## Uncharacterized protein (APZ42_010942) in Daphnia magna

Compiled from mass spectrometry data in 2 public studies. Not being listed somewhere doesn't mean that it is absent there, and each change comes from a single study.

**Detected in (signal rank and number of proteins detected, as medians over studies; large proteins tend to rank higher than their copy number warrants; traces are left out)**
• whole organism  #830 of 2300 (1 study)
• whole body  #1600 of 4400 (1 study)
• gut  #2500 of 5000 (1 study)